Proteins identified in wild-type human LNCaP prostate cancer cells (rows 1–326 of 2284)

LNCaP is an androgen-sensitive cell line derived from a lymph node metastasis of human prostate adenocarcinoma. Cells were lysed, digested with trypsin and Lys-C without prior enrichment, and searched for both plain peptides and N- and O-glycopeptides. This sample is the unmodified parental line. Like all humans, it lacks a functional CMAH enzyme, so it cannot make Neu5Gc itself and its sialic acids are mainly Neu5Ac.

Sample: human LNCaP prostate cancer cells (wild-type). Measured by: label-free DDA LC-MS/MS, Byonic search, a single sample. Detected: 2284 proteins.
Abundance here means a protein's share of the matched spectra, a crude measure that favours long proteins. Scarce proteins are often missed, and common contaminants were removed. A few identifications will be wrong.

| Rank | Gene name | Protein | Abundance (%) |
| --- | --- | --- | --- |
| 1 | HSPD1 | 60 kDa heat shock protein, mitochondrial | 1.1 |
| 2 | ATP5F1A | ATP synthase F(1) complex subunit alpha, mitochondrial | 1.1 |
| 3 | ATP5F1B | ATP synthase F(1) complex subunit beta, mitochondrial | 1 |
| 4 | KRT18 | Keratin, type I cytoskeletal 18 | 0.97 |
| 5 | HSPA8 | Heat shock cognate 71 kDa protein | 0.94 |
| 6 | ACTB | Actin, cytoplasmic 1 | 0.88 |
| 7 | HSP90AB1 | Heat shock protein HSP 90-beta | 0.78 |
| 8 | H4C1 | Histone H4 | 0.78 |
| 9 | TUBB | Tubulin beta chain | 0.75 |
| 10 | VDAC1 | Non-selective voltage-gated ion channel VDAC1 | 0.74 |
| 11 | H2BC12 | Histone H2B type 1-K | 0.64 |
| 12 | KRT8 | Keratin, type II cytoskeletal 8 | 0.63 |
| 13 | HSPA5 | Endoplasmic reticulum chaperone BiP | 0.6 |
| 14 | ENO1 | Alpha-enolase | 0.57 |
| 15 | GAPDH | Glyceraldehyde-3-phosphate dehydrogenase | 0.57 |
| 16 | MDH2 | Malate dehydrogenase, mitochondrial | 0.55 |
| 17 | H2AC12 | Histone H2A type 1-H | 0.55 |
| 18 | HSPA9 | Stress-70 protein, mitochondrial | 0.54 |
| 19 | H3C15 | Histone H3.2 | 0.52 |
| 20 | TUBA1B | Tubulin alpha-1B chain | 0.5 |
| 21 | HNRNPM | Heterogeneous nuclear ribonucleoprotein M | 0.48 |
| 22 | HNRNPA2B1 | Heterogeneous nuclear ribonucleoproteins A2/B1 | 0.43 |
| 23 | FOLH1 | Glutamate carboxypeptidase 2 | 0.4 |
| 24 | SLC25A5 | ADP/ATP translocase 2 | 0.39 |
| 25 | HSP90B1 | Endoplasmin | 0.39 |
| 26 | HSPE1 | 10 kDa heat shock protein, mitochondrial | 0.38 |
| 27 | H1-4 | Histone H1.4 | 0.37 |
| 28 | PPIA | Peptidyl-prolyl cis-trans isomerase A | 0.37 |
| 29 | P4HB | Protein disulfide-isomerase | 0.36 |
| 30 | ILF3 | Interleukin enhancer-binding factor 3 | 0.35 |
| 31 | HSPB1 | Heat shock protein beta-1 | 0.35 |
| 32 | NONO | Non-POU domain-containing octamer-binding protein | 0.34 |
| 33 | PRDX1 | Peroxiredoxin-1 | 0.33 |
| 34 | HNRNPK | Heterogeneous nuclear ribonucleoprotein K | 0.33 |
| 35 | CALR | Calreticulin | 0.33 |
| 36 | HNRNPU | Heterogeneous nuclear ribonucleoprotein U | 0.32 |
| 37 | FASN | Fatty acid synthase | 0.32 |
| 38 | HNRNPC | Heterogeneous nuclear ribonucleoproteins C1/C2 | 0.31 |
| 39 | PDIA3 | Protein disulfide-isomerase A3 | 0.31 |
| 40 | ILF2 | Interleukin enhancer-binding factor 2 | 0.31 |
| 41 | NCL | Nucleolin | 0.3 |
| 42 | TPI1 | Triosephosphate isomerase | 0.29 |
| 43 | RPS27A | Ubiquitin-ribosomal protein eS31 fusion protein | 0.29 |
| 44 | H1-5 | Histone H1.5 | 0.29 |
| 45 | PGK1 | Phosphoglycerate kinase 1 | 0.28 |
| 46 | HSP90AA1 | Heat shock protein HSP 90-alpha | 0.28 |
| 47 | NPM1 | Nucleophosmin | 0.27 |
| 48 | CKB | Creatine kinase B-type | 0.27 |
| 49 | FH | Fumarate hydratase, mitochondrial | 0.27 |
| 50 | ALDOA | Fructose-bisphosphate aldolase A | 0.27 |
| 51 | SFPQ | Splicing factor, proline- and glutamine-rich | 0.27 |
| 52 | VDAC2 | Non-selective voltage-gated ion channel VDAC2 | 0.27 |
| 53 | ECH1 | Delta(3,5)-Delta(2,4)-dienoyl-CoA isomerase, mitochondrial | 0.26 |
| 54 | C1QBP | Complement component 1 Q subcomponent-binding protein, mitochondrial | 0.26 |
| 55 | CS | Citrate synthase, mitochondrial | 0.25 |
| 56 | MACROH2A1 | Core histone macro-H2A.1 | 0.25 |
| 57 | PPIB | Peptidyl-prolyl cis-trans isomerase B | 0.25 |
| 58 | YWHAZ | 14-3-3 protein zeta/delta | 0.24 |
| 59 | ACAT1 | Acetyl-CoA acetyltransferase, mitochondrial | 0.24 |
| 60 | HNRNPH1 | Heterogeneous nuclear ribonucleoprotein H | 0.24 |
| 61 | MYH9 | Myosin-9 | 0.24 |
| 62 | LMNB1 | Lamin-B1 | 0.24 |
| 63 | GOT2 | Aspartate aminotransferase, mitochondrial | 0.23 |
| 64 | HYOU1 | Hypoxia up-regulated protein 1 | 0.23 |
| 65 | HADHA | Trifunctional enzyme subunit alpha, mitochondrial | 0.23 |
| 66 | ACTN4 | Alpha-actinin-4 | 0.22 |
| 67 | PFN1 | Profilin-1 | 0.22 |
| 68 | PKM | Pyruvate kinase PKM | 0.21 |
| 69 | PHB1 | Prohibitin 1 | 0.21 |
| 70 | ETFB | Electron transfer flavoprotein subunit beta | 0.21 |
| 71 | PARK7 | Parkinson disease protein 7 | 0.2 |
| 72 | EPHX1 | Epoxide hydrolase 1 | 0.2 |
| 73 | TRIM28 | Transcription intermediary factor 1-beta | 0.2 |
| 74 | YBX1 | Y-box-binding protein 1 | 0.2 |
| 75 | YWHAE | 14-3-3 protein epsilon | 0.2 |
| 76 | SELENBP1 | Methanethiol oxidase | 0.2 |
| 77 | PHB2 | Prohibitin-2 | 0.2 |
| 78 | PTBP1 | Polypyrimidine tract-binding protein 1 | 0.19 |
| 79 | VCP | Transitional endoplasmic reticulum ATPase | 0.19 |
| 80 | TRAP1 | Heat shock protein 75 kDa, mitochondrial | 0.19 |
| 81 | PCK2 | Phosphoenolpyruvate carboxykinase [GTP], mitochondrial | 0.19 |
| 82 | HSPA1A | Heat shock 70 kDa protein 1A | 0.19 |
| 83 | PDIA6 | Protein disulfide-isomerase A6 | 0.19 |
| 84 | CTSD | Cathepsin D | 0.19 |
| 85 | SLC25A3 | Solute carrier family 25 member 3 | 0.18 |
| 86 | EIF4A1 | Eukaryotic initiation factor 4A-I | 0.18 |
| 87 | ECHS1 | Enoyl-CoA hydratase, mitochondrial | 0.18 |
| 88 | TUFM | Elongation factor Tu, mitochondrial | 0.18 |
| 89 | ETFA | Electron transfer flavoprotein subunit alpha, mitochondrial | 0.18 |
| 90 | HSD17B4 | Peroxisomal multifunctional enzyme type 2 | 0.18 |
| 91 | SFXN1 | Sideroflexin-1 | 0.18 |
| 92 | PLEC | Plectin | 0.18 |
| 93 | HNRNPA1 | Heterogeneous nuclear ribonucleoprotein A1 | 0.17 |
| 94 | LMNA | Prelamin-A/C | 0.17 |
| 95 | HIBADH | 3-hydroxyisobutyrate dehydrogenase, mitochondrial | 0.17 |
| 96 | DHX9 | ATP-dependent RNA helicase A | 0.17 |
| 97 | IDH2 | Isocitrate dehydrogenase [NADP], mitochondrial | 0.17 |
| 98 | LRPPRC | Leucine-rich PPR motif-containing protein, mitochondrial | 0.17 |
| 99 | NME2 | Nucleoside diphosphate kinase B | 0.17 |
| 100 | XRCC6 | X-ray repair cross-complementing protein 6 | 0.17 |
| 101 | PARP1 | Poly [ADP-ribose] polymerase 1 | 0.17 |
| 102 | RPL7A | Large ribosomal subunit protein eL8 | 0.17 |
| 103 | ACADVL | Very long-chain specific acyl-CoA dehydrogenase, mitochondrial | 0.17 |
| 104 | RPS3 | Small ribosomal subunit protein uS3 | 0.16 |
| 105 | LDHB | L-lactate dehydrogenase B chain | 0.16 |
| 106 | RPL7 | Large ribosomal subunit protein uL30 | 0.16 |
| 107 | NUMA1 | Nuclear mitotic apparatus protein 1 | 0.16 |
| 108 | GPI | Glucose-6-phosphate isomerase | 0.16 |
| 109 | CTNNA1 | Catenin alpha-1 | 0.16 |
| 110 | LONP1 | Lon protease homolog, mitochondrial | 0.16 |
| 111 | CLTC | Clathrin heavy chain 1 | 0.16 |
| 112 | RPL4 | Large ribosomal subunit protein uL4 | 0.16 |
| 113 | TKT | Transketolase | 0.16 |
| 114 | PABPC1 | Polyadenylate-binding protein 1 | 0.15 |
| 115 | ATP1A1 | Sodium/potassium-transporting ATPase subunit alpha-1 | 0.15 |
| 116 | MATR3 | Matrin-3 | 0.15 |
| 117 | ACSL3 | Fatty acid CoA ligase Acsl3 | 0.15 |
| 118 | RAB1B | Ras-related protein Rab-1B | 0.15 |
| 119 | UQCRC2 | Cytochrome b-c1 complex subunit 2, mitochondrial | 0.15 |
| 120 | DYNC1H1 | Cytoplasmic dynein 1 heavy chain 1 | 0.14 |
| 121 | SHMT2 | Serine hydroxymethyltransferase, mitochondrial | 0.14 |
| 122 | HNRNPL | Heterogeneous nuclear ribonucleoprotein L | 0.14 |
| 123 | CNDP2 | Cytosolic non-specific dipeptidase | 0.14 |
| 124 | RPLP0 | Large ribosomal subunit protein uL10 | 0.14 |
| 125 | PRKDC | DNA-dependent protein kinase catalytic subunit | 0.14 |
| 126 | CKMT1A | Creatine kinase U-type, mitochondrial | 0.14 |
| 127 | ATP5PO | ATP synthase peripheral stalk subunit OSCP, mitochondrial | 0.14 |
| 128 | LRRC59 | Leucine-rich repeat-containing protein 59 | 0.14 |
| 129 | RPLP2 | Large ribosomal subunit protein P2 | 0.14 |
| 130 | TUBB4B | Tubulin beta-4B chain | 0.14 |
| 131 | RPL6 | Large ribosomal subunit protein eL6 | 0.14 |
| 132 | AIFM1 | Apoptosis-inducing factor 1, mitochondrial | 0.14 |
| 133 | RPS4X | Small ribosomal subunit protein eS4, X isoform | 0.13 |
| 134 | COX4I1 | Cytochrome c oxidase subunit 4 isoform 1, mitochondrial | 0.13 |
| 135 | XRCC5 | X-ray repair cross-complementing protein 5 | 0.13 |
| 136 | CFL1 | Cofilin-1 | 0.13 |
| 137 | HMGB1 | High mobility group protein B1 | 0.13 |
| 138 | TMPO | Lamina-associated polypeptide 2, isoforms beta/gamma | 0.13 |
| 139 | RPSA | Small ribosomal subunit protein uS2 | 0.13 |
| 140 | IMMT | MICOS complex subunit MIC60 | 0.13 |
| 141 | SRSF1 | Serine/arginine-rich splicing factor 1 | 0.13 |
| 142 | MIA3 | Transport and Golgi organization protein 1 homolog | 0.13 |
| 143 | HSD17B10 | 3-hydroxyacyl-CoA dehydrogenase type-2 | 0.13 |
| 144 | PDIA4 | Protein disulfide-isomerase A4 | 0.13 |
| 145 | EPRS1 | Bifunctional glutamate/proline--tRNA ligase | 0.13 |
| 146 | DDX39B | Spliceosome RNA helicase DDX39B | 0.13 |
| 147 | ARG2 | Arginase-2, mitochondrial | 0.13 |
| 148 | LETM1 | Mitochondrial proton/calcium exchanger protein | 0.13 |
| 149 | EEF2 | Elongation factor 2 | 0.13 |
| 150 | MAOA | Amine oxidase [flavin-containing] A | 0.12 |
| 151 | UBA1 | Ubiquitin-like modifier-activating enzyme 1 | 0.12 |
| 152 | TPR | Nucleoprotein TPR | 0.12 |
| 153 | KTN1 | Kinectin | 0.12 |
| 154 | SORD | Sorbitol dehydrogenase | 0.12 |
| 155 | RPS2 | Small ribosomal subunit protein uS5 | 0.12 |
| 156 | PGAM1 | Phosphoglycerate mutase 1 | 0.12 |
| 157 | FKBP4 | Peptidyl-prolyl cis-trans isomerase FKBP4 | 0.12 |
| 158 | ALYREF | THO complex subunit 4 | 0.12 |
| 159 | KHSRP | Far upstream element-binding protein 2 | 0.12 |
| 160 | HADHB | Trifunctional enzyme subunit beta, mitochondrial | 0.12 |
| 161 | CKAP4 | Cytoskeleton-associated protein 4 | 0.12 |
| 162 | RPS9 | Small ribosomal subunit protein uS4 | 0.12 |
| 163 | CAT | Catalase | 0.12 |
| 164 | CLIC1 | Chloride intracellular channel protein 1 | 0.12 |
| 165 | MAP1B | Microtubule-associated protein 1B | 0.12 |
| 166 | EEF1G | Elongation factor 1-gamma | 0.11 |
| 167 | APRT | Adenine phosphoribosyltransferase | 0.11 |
| 168 | PRPF19 | Pre-mRNA-processing factor 19 | 0.11 |
| 169 | EIF4G1 | Eukaryotic translation initiation factor 4 gamma 1 | 0.11 |
| 170 | GLUD1 | Glutamate dehydrogenase 1, mitochondrial | 0.11 |
| 171 | RPL10A | Large ribosomal subunit protein uL1 | 0.11 |
| 172 | PRDX3 | Thioredoxin-dependent peroxide reductase, mitochondrial | 0.11 |
| 173 | CCT8 | T-complex protein 1 subunit theta | 0.11 |
| 174 | PRDX6 | Peroxiredoxin-6 | 0.11 |
| 175 | RPS3A | Small ribosomal subunit protein eS1 | 0.11 |
| 176 | RPS19 | Small ribosomal subunit protein eS19 | 0.11 |
| 177 | PEBP1 | Phosphatidylethanolamine-binding protein 1 | 0.11 |
| 178 | RPL5 | Large ribosomal subunit protein uL18 | 0.11 |
| 179 | RPL13A | Large ribosomal subunit protein uL13 | 0.11 |
| 180 | LDHA | L-lactate dehydrogenase A chain | 0.11 |
| 181 | SLC25A11 | Mitochondrial 2-oxoglutarate/malate carrier protein | 0.11 |
| 182 | EEF1D | Elongation factor 1-delta | 0.1 |
| 183 | AHCY | Adenosylhomocysteinase | 0.1 |
| 184 | SRSF2 | Serine/arginine-rich splicing factor 2 | 0.1 |
| 185 | RRBP1 | Ribosome-binding protein 1 | 0.1 |
| 186 | SYNCRIP | Heterogeneous nuclear ribonucleoprotein Q | 0.1 |
| 187 | IDH1 | Isocitrate dehydrogenase [NADP] cytoplasmic | 0.1 |
| 188 | MTDH | Protein LYRIC | 0.1 |
| 189 | KHDRBS1 | KH domain-containing, RNA-binding, signal transduction-associated protein 1 | 0.1 |
| 190 | RPS13 | Small ribosomal subunit protein uS15 | 0.1 |
| 191 | HNRNPD | Heterogeneous nuclear ribonucleoprotein D0 | 0.098 |
| 192 | STOML2 | Stomatin-like protein 2, mitochondrial | 0.098 |
| 193 | RPL18 | Large ribosomal subunit protein eL18 | 0.096 |
| 194 | TCP1 | T-complex protein 1 subunit alpha | 0.096 |
| 195 | ATIC | Bifunctional purine biosynthesis protein ATIC | 0.096 |
| 196 | RPL13 | Large ribosomal subunit protein eL13 | 0.096 |
| 197 | RPS14 | Small ribosomal subunit protein uS11 | 0.093 |
| 198 | PCBP2 | Poly(rC)-binding protein 2 | 0.093 |
| 199 | NDUFS1 | NADH-ubiquinone oxidoreductase 75 kDa subunit, mitochondrial | 0.093 |
| 200 | RPN1 | Dolichyl-diphosphooligosaccharide--protein glycosyltransferase subunit 1 | 0.093 |
| 201 | DDX21 | Nucleolar RNA helicase 2 | 0.093 |
| 202 | HSPA4 | Heat shock 70 kDa protein 4 | 0.093 |
| 203 | CANX | Calnexin | 0.093 |
| 204 | PPIF | Peptidyl-prolyl cis-trans isomerase F, mitochondrial | 0.093 |
| 205 | RPS16 | Small ribosomal subunit protein uS9 | 0.093 |
| 206 | TALDO1 | Transaldolase | 0.09 |
| 207 | SUCLG2 | Succinate--CoA ligase [GDP-forming] subunit beta, mitochondrial | 0.09 |
| 208 | RAB7A | Ras-related protein Rab-7a | 0.09 |
| 209 | PRDX5 | Peroxiredoxin-5, mitochondrial | 0.09 |
| 210 | SERPINB6 | Serpin B6 | 0.09 |
| 211 | CACYBP | Calcyclin-binding protein | 0.09 |
| 212 | PPA1 | Inorganic pyrophosphatase | 0.088 |
| 213 | PRDX2 | Peroxiredoxin-2 | 0.088 |
| 214 | RPL27 | Large ribosomal subunit protein eL27 | 0.088 |
| 215 | CCAR2 | Cell cycle and apoptosis regulator protein 2 | 0.088 |
| 216 | RBMX | RNA-binding motif protein, X chromosome | 0.088 |
| 217 | DDX17 | Probable ATP-dependent RNA helicase DDX17 | 0.088 |
| 218 | CCT3 | T-complex protein 1 subunit gamma | 0.088 |
| 219 | PPP2R1A | Serine/threonine-protein phosphatase 2A 65 kDa regulatory subunit A alpha isoform | 0.088 |
| 220 | SF3B2 | Splicing factor 3B subunit 2 | 0.088 |
| 221 | NCAM2 | Neural cell adhesion molecule 2 | 0.088 |
| 222 | SF3B1 | Splicing factor 3B subunit 1 | 0.085 |
| 223 | ATP1B3 | Sodium/potassium-transporting ATPase subunit beta-3 | 0.085 |
| 224 | ACLY | ATP-citrate synthase | 0.085 |
| 225 | RPL22L1 | Ribosomal protein eL22-like | 0.085 |
| 226 | GANAB | Neutral alpha-glucosidase AB | 0.085 |
| 227 | ARHGDIA | Rho GDP-dissociation inhibitor 1 | 0.085 |
| 228 | FECH | Ferrochelatase, mitochondrial | 0.085 |
| 229 | NOP2 | 28S rRNA (cytosine(4447)-C(5))-methyltransferase | 0.083 |
| 230 | CALM2 | Calmodulin-2 | 0.083 |
| 231 | ERP29 | Endoplasmic reticulum resident protein 29 | 0.083 |
| 232 | BLVRB | Flavin reductase (NADPH) | 0.083 |
| 233 | TAF15 | TATA-binding protein-associated factor 2N | 0.083 |
| 234 | SND1 | Staphylococcal nuclease domain-containing protein 1 | 0.083 |
| 235 | CCT4 | T-complex protein 1 subunit delta | 0.083 |
| 236 | MAP4 | Microtubule-associated protein 4 | 0.083 |
| 237 | H2AZ2 | Histone H2A.V | 0.08 |
| 238 | RACK1 | Small ribosomal subunit protein RACK1 | 0.08 |
| 239 | EIF3A | Eukaryotic translation initiation factor 3 subunit A | 0.08 |
| 240 | CCT2 | T-complex protein 1 subunit beta | 0.08 |
| 241 | AARS1 | Alanine--tRNA ligase, cytoplasmic | 0.08 |
| 242 | HDGF | Hepatoma-derived growth factor | 0.08 |
| 243 | CTNNB1 | Catenin beta-1 | 0.08 |
| 244 | HNRNPA3 | Heterogeneous nuclear ribonucleoprotein A3 | 0.08 |
| 245 | AHNAK | Neuroblast differentiation-associated protein AHNAK | 0.08 |
| 246 | CTNND1 | Catenin delta-1 | 0.08 |
| 247 | RSL1D1 | Ribosomal L1 domain-containing protein 1 | 0.077 |
| 248 | RPS8 | Small ribosomal subunit protein eS8 | 0.077 |
| 249 | TMED10 | Transmembrane emp24 domain-containing protein 10 | 0.077 |
| 250 | PHGDH | D-3-phosphoglycerate dehydrogenase | 0.077 |
| 251 | ANXA5 | Annexin A5 | 0.077 |
| 252 | GLO1 | Lactoylglutathione lyase | 0.077 |
| 253 | ACSL1 | Long-chain-fatty-acid--CoA ligase 1 | 0.077 |
| 254 | RPL23 | Large ribosomal subunit protein uL14 | 0.077 |
| 255 | VCL | Vinculin | 0.077 |
| 256 | ALDH6A1 | Methylmalonate-semialdehyde/malonate-semialdehyde dehydrogenase [acylating], mitochondrial | 0.077 |
| 257 | HCFC1 | Host cell factor 1 | 0.077 |
| 258 | STIP1 | Stress-induced-phosphoprotein 1 | 0.077 |
| 259 | DLAT | Dihydrolipoyllysine-residue acetyltransferase component of pyruvate dehydrogenase complex, mitochondrial | 0.075 |
| 260 | ERLIN2 | Erlin-2 | 0.075 |
| 261 | GCN1 | Stalled ribosome sensor GCN1 | 0.075 |
| 262 | ATP5F1C | ATP synthase F(1) complex subunit gamma, mitochondrial | 0.075 |
| 263 | RPL15 | Large ribosomal subunit protein eL15 | 0.075 |
| 264 | NUP210 | Nuclear pore membrane glycoprotein 210 | 0.075 |
| 265 | UBAP2L | Ubiquitin-associated protein 2-like | 0.075 |
| 266 | CCT6A | T-complex protein 1 subunit zeta | 0.075 |
| 267 | PC | Pyruvate carboxylase, mitochondrial | 0.075 |
| 268 | AK3 | GTP:AMP phosphotransferase AK3, mitochondrial | 0.075 |
| 269 | GDI2 | Rab GDP dissociation inhibitor beta | 0.075 |
| 270 | APMAP | Adipocyte plasma membrane-associated protein | 0.072 |
| 271 | ATP5PD | ATP synthase peripheral stalk subunit d, mitochondrial | 0.072 |
| 272 | DDX5 | Probable ATP-dependent RNA helicase DDX5 | 0.072 |
| 273 | OXCT1 | Succinyl-CoA:3-ketoacid coenzyme A transferase 1, mitochondrial | 0.072 |
| 274 | SLC25A13 | Electrogenic aspartate/glutamate antiporter SLC25A13, mitochondrial | 0.072 |
| 275 | CYCS | Cytochrome c | 0.072 |
| 276 | FUBP1 | Far upstream element-binding protein 1 | 0.069 |
| 277 | NAXE | NAD(P)H-hydrate epimerase | 0.069 |
| 278 | UGT2B17 | UDP-glucuronosyltransferase 2B17 | 0.069 |
| 279 | RPS25 | Small ribosomal subunit protein eS25 | 0.069 |
| 280 | ACO2 | Aconitate hydratase, mitochondrial | 0.069 |
| 281 | SMC3 | Structural maintenance of chromosomes protein 3 | 0.069 |
| 282 | CPT2 | Carnitine O-palmitoyltransferase 2, mitochondrial | 0.069 |
| 283 | ERGIC1 | Endoplasmic reticulum-Golgi intermediate compartment protein 1 | 0.069 |
| 284 | NOP58 | Nucleolar protein 58 | 0.069 |
| 285 | NUDC | Nuclear migration protein nudC | 0.069 |
| 286 | PUF60 | Poly(U)-binding-splicing factor PUF60 | 0.069 |
| 287 | PA2G4 | Proliferation-associated protein 2G4 | 0.069 |
| 288 | PYCR1 | Pyrroline-5-carboxylate reductase 1, mitochondrial | 0.069 |
| 289 | RPL11 | Large ribosomal subunit protein uL5 | 0.069 |
| 290 | SF3A1 | Splicing factor 3A subunit 1 | 0.069 |
| 291 | DSG2 | Desmoglein-2 | 0.067 |
| 292 | NOP56 | Nucleolar protein 56 | 0.067 |
| 293 | HADH | Hydroxyacyl-coenzyme A dehydrogenase, mitochondrial | 0.067 |
| 294 | RPL23A | Large ribosomal subunit protein uL23 | 0.067 |
| 295 | AK4 | Adenylate kinase 4, mitochondrial | 0.067 |
| 296 | ECI2 | Enoyl-CoA delta isomerase 2 | 0.067 |
| 297 | RDH11 | Retinol dehydrogenase 11 | 0.067 |
| 298 | RPL9 | Large ribosomal subunit protein uL6 | 0.067 |
| 299 | TXN | Thioredoxin | 0.067 |
| 300 | ARF1 | ADP-ribosylation factor 1 | 0.067 |
| 301 | VDAC3 | Non-selective voltage-gated ion channel VDAC3 | 0.067 |
| 302 | RPL32 | Large ribosomal subunit protein eL32 | 0.067 |
| 303 | RPL24 | Large ribosomal subunit protein eL24 | 0.067 |
| 304 | AK2 | Adenylate kinase 2, mitochondrial | 0.067 |
| 305 | PDCD6IP | Programmed cell death 6-interacting protein | 0.067 |
| 306 | APOL2 | Apolipoprotein L2 | 0.067 |
| 307 | RPN2 | Dolichyl-diphosphooligosaccharide--protein glycosyltransferase subunit 2 | 0.067 |
| 308 | SOD1 | Superoxide dismutase [Cu-Zn] | 0.067 |
| 309 | KPNB1 | Importin subunit beta-1 | 0.067 |
| 310 | MYO6 | Unconventional myosin-VI | 0.067 |
| 311 | JUP | Junction plakoglobin | 0.067 |
| 312 | DLST | Dihydrolipoyllysine-residue succinyltransferase component of 2-oxoglutarate dehydrogenase complex, mitochondrial | 0.067 |
| 313 | DBT | Lipoamide acyltransferase component of branched-chain alpha-keto acid dehydrogenase complex, mitochondrial | 0.067 |
| 314 | MYBBP1A | Myb-binding protein 1A | 0.067 |
| 315 | NDUFV2 | NADH dehydrogenase [ubiquinone] flavoprotein 2, mitochondrial | 0.064 |
| 316 | ELAVL1 | ELAV-like protein 1 | 0.064 |
| 317 | ALDH3A2 | Aldehyde dehydrogenase family 3 member A2 | 0.064 |
| 318 | HNRNPR | Heterogeneous nuclear ribonucleoprotein R | 0.064 |
| 319 | TMEM109 | Voltage-gated monoatomic cation channel TMEM109 | 0.064 |
| 320 | NUP214 | Nuclear pore complex protein Nup214 | 0.064 |
| 321 | CCT5 | T-complex protein 1 subunit epsilon | 0.064 |
| 322 | MTHFD1 | C-1-tetrahydrofolate synthase, cytoplasmic | 0.064 |
| 323 | SAFB | Scaffold attachment factor B1 | 0.064 |
| 324 | HNRNPF | Heterogeneous nuclear ribonucleoprotein F | 0.064 |
| 325 | PLIN3 | Perilipin-3 | 0.064 |
| 326 | IMPDH2 | Inosine-5'-monophosphate dehydrogenase 2 | 0.061 |

The most frequently identified proteins are abundant housekeeping components: mitochondrial chaperones and ATP synthase subunits, cytosolic heat shock proteins, histones, glycolytic enzymes and cytoskeletal proteins. Keratins 8 and 18, typical of luminal epithelial cells, rank high, and glutamate carboxypeptidase 2 (PSMA, FOLH1), a characteristic marker of LNCaP cells, is among the top identifications. Values are each protein's share of all identified spectra, which tends to favour large and abundant proteins.